# Sus scrofa Iduronate 2-sulfatase (IDS)

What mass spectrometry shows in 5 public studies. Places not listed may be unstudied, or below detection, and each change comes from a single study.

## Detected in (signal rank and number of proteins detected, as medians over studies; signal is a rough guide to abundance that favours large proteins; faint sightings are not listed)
• blood plasma  no. 400 of 1000 (1 study)
• cerebrospinal fluid  no. 370 of 740 (1 study)
• pancreas  no. 3600 of 6900 (1 study)
• pituitary gland  no. 3900 of 6400 (1 study)
• pancreatic ductal organoids  no. 5000 of 8300 (1 study)